## Peptidyl-prolyl cis-trans isomerase, FKBP-type___(1 of 3) K09569 - FK506-binding protein 2 (FKB15-4), Chlamydomonas reinhardtii

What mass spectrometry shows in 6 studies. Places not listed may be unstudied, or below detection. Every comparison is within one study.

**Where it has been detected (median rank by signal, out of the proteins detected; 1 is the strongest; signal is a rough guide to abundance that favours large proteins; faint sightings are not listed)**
- cultured cells; no. 1100 of 2800 (5 studies, 310 to 1400)

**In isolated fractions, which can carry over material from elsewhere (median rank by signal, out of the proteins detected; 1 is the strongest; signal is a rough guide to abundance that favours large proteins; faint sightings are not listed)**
- cultured cells, culture medium; no. 90 of 690 (1 study)

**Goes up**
- Chlamydomonas reinhardtii cells grown photoautotrophically in TP medium (strains CC-124, CC-125 and CC-4375 IFT46::YFP); high light for 24 h vs normal light: 1.6× (n=12)